Proteus mirabilis DNA-directed RNA polymerase subunit omega (rpoZ) [B4EZA3]

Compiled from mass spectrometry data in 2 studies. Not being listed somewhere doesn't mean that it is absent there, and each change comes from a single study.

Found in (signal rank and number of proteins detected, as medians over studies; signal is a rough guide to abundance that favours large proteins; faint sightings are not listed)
* cultured cells  rank 250 of 1700 (1 study)
* biofilm (Proteus mirabilis with Enterococcus faecalis)  rank 920 of 5000 (1 study)
* biofilm (Proteus mirabilis with Escherichia coli with Enterococcus faecalis)  rank 990 of 5700 (1 study)
* biofilm (Proteus mirabilis with Escherichia coli)  rank 1100 of 5300 (1 study)